## TG 16:0_16:0_21:0

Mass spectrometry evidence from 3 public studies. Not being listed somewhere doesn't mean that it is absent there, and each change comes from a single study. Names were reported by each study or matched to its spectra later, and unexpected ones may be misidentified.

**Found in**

skeletal muscle (Danio rerio); 1 study
MIA PaCa-2 cells (Homo sapiens); 1 study

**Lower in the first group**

pansteatitis vs healthy, in males [adipose tissue of wild-caught male Mozambique tilapia from Loskop Dam]: 3.6-fold (n=9)